## Alb (Albumin) in Rattus norvegicus [P02770]

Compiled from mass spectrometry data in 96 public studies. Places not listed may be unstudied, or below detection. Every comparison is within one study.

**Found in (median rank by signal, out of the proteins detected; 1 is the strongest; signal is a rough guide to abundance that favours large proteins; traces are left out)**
- ovary; no. 1 of 2400 (1 study)
- cochlea; no. 1 of 2000 (1 study)
- skin; no. 1 of 780 (1 study)
- cerebrospinal fluid; no. 1 of 730 (2 studies)
- right atrium; no. 3 of 5700 (1 study)
- left atrium; no. 3 of 5600 (1 study)
- lung; no. 3 of 5100 (3 studies, 2 to 14)
- bronchoalveolar lavage fluid; no. 1 of 470 (1 study)
- blood serum; no. 2 of 660 (2 studies, 1 to 2)
- testis; no. 4 of 3000 (4 studies, 3 to 69)
- blood plasma; no. 1 of 230 (3 studies)
- heart primordium; no. 6 of 7200 (1 study)
- periodontal ligament; no. 1 of 190 (1 study)
- right ventricle; no. 5 of 3200 (2 studies, 4 to 6)
- primitive heart tube; no. 8 of 7100 (1 study)
- submandibular gland; no. 7 of 4700 (1 study)
- left ventricle; no. 8 of 5400 (1 study)
- colon; no. 5 of 1800 (1 study)
- heart ventricle; no. 7 of 2100 (1 study)
- prostate; no. 10 of 3900 (1 study)
- blood; no. 7 of 1400 (1 study)
- kidney; no. 16 of 4000 (6 studies, 9 to 110)
- heart; no. 14 of 3100 (12 studies, middle half 10 to 16)
- urine; no. 12 of 1900 (1 study)
- heart left ventricle; no. 18 of 3300 (5 studies, 5 to 760)
- liver; no. 18 of 3000 (14 studies, middle half 6 to 31)
- tendon; no. 6 of 220 (1 study)
- spleen; no. 23 of 2600 (1 study)
- muscle; no. 32 of 1400 (1 study)
- plantaris muscle; no. 35 of 1100 (1 study)
- spinal cord; no. 78 of 5500 (4 studies, 13 to 360)
- medial prefrontal cortex; no. 81 of 4500 (1 study)
- skeletal muscle; no. 63 of 2600 (2 studies, 44 to 82)
- tibialis anterior muscle; no. 32 of 640 (1 study)
- nucleus accumbens; no. 100 of 5900 (2 studies, 94 to 110)
- retina; no. 36 of 690 (1 study)
- biotube graft; no. 59 of 1600 (1 study)
- liver microtissues; no. 45 of 880 (1 study)
- medial amygdala; no. 110 of 4500 (1 study)
- hippocampus; no. 120 of 3100 (9 studies, middle half 75 to 350)
- brain; no. 140 of 3100 (6 studies, 28 to 450)
- cerebellum molecular layer; no. 210 of 5100 (1 study)
- cerebellar white matter; no. 220 of 4900 (1 study)
- frontal cortex; no. 250 of 4800 (1 study)
- primary hepatocytes; no. 180 of 2200 (1 study)
- glomerulus; no. 400 of 6200 (1 study)
- neocortex; no. 330 of 3300 (1 study)
- kidney tubules; no. 640 of 5900 (1 study)
- intestinal fluid; no. 190 of 480 (1 study)
- cerebral cortex; no. 700 of 3900 (1 study)
- cardiomyocytes; no. 1300 of 4200 (2 studies, 730 to 1800)
- cardiac fibroblasts; no. 1500 of 2800 (1 study)
- spermatids; no. 1800 of 4200 (1 study)
- spermatocytes; no. 2100 of 4300 (1 study)
- Sertoli cells; no. 2500 of 4400 (1 study)

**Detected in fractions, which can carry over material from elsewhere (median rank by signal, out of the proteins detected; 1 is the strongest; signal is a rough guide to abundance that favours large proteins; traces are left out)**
- BxPC-3 cells, extracellular vesicles (Homo sapiens with Rattus norvegicus); no. 1 of 960 (1 study)
- primary hepatocytes, culture medium; no. 1 of 720 (1 study)
- urine, extracellular vesicles; no. 1 of 410 (1 study)
- blood plasma, depleted of abundant proteins; no. 5 of 270 (3 studies, 2 to 24)
- precision-cut lung slices, culture medium; no. 7 of 220 (1 study)
- liver, microsomes; no. 68 of 5400 (1 study)
- frontal cortex, synaptosomes; no. 120 of 6700 (1 study)
- prefrontal cortex, synaptosomes; no. 65 of 1800 (1 study)
- prefrontal cortex, cytosol; no. 57 of 1200 (2 studies, 56 to 58)
- prefrontal cortex, non-synaptic mitochondria; no. 68 of 960 (1 study)
- striatum, membranes; no. 150 of 2400 (1 study)
- wastewater, soluble fraction (Homo sapiens with Sus scrofa with Gallus gallus with Bos taurus with Rattus norvegicus with Mus musculus); no. 130 of 620 (1 study)
- hippocampus, synaptoneurosomes; no. 600 of 3800 (1 study)
- brain, synaptic vesicles; no. 490 of 2300 (2 studies, 300 to 680)

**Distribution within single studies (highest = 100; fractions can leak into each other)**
- heart 100, lung 61, testis 41, skeletal muscle 38, down to brain 6
- lung 100, skeletal muscle 45, kidney 26, testis 23
- testis 100, liver 88, kidney 84, brain 24

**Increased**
- MCAO with 1 day reperfusion vs sham, in right cerebral cortex of adult rats: 9.9x (n=4)
- MCAO with 7 days reperfusion vs sham, in right cerebral cortex of adult rats: 2.9x (n=4)
- 3 h after oleic acid vs before treatment, in lung tissue of rats: 4.3x (n=3)
- 6 h after oleic acid vs before treatment, in lung tissue of rats: 4.3x (n=3)
- 24 h after oleic acid vs before treatment, in lung tissue of rats: 1.7x (n=3)
- cryoapplication spinal cord injury site vs intact (15 h), in spinal cord of adult Sprague-Dawley rats: 5.1x (n=2)

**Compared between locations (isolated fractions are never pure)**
- brain vs liver, in Rattus norvegicus: 3.7x lower (n=3)
- cardiac fibroblasts vs cardiomyocytes, in Rattus norvegicus: 3.2x lower (n=3)
- defect callus with scaffold vs contralateral bone, non-diabetic rats, 21 days, in femoral bone tissue of rats: 2x higher (n=4)
- defect callus with scaffold vs contralateral bone, diabetic rats, 21 days, in femoral bone tissue of rats: 2.5x higher (n=4)
- kidney vs lung, in Rattus norvegicus: 2.1x lower (n=8, technical repeats)
- liver vs brain, in Rattus norvegicus: 5x higher (n=8, technical repeats)
- lung vs kidney, in Rattus norvegicus: 3.5x higher (n=4)
- skeletal muscle vs heart, in Rattus norvegicus: 2.2x lower (n=8, technical repeats)
- leg muscle vs kidney, in Rattus norvegicus: 1.7x higher (n=4)